**zgc:174259 Thyroxine-binding globulin in Danio rerio**

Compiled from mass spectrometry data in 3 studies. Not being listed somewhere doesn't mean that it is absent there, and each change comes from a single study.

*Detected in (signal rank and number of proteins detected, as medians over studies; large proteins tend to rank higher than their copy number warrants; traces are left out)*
gastrointestinal tract: no. 110 of 1700 (1 study)
atrium: no. 300 of 5300 (1 study)
ventricle: no. 580 of 5000 (1 study)
testis: no. 620 of 1100 (1 study)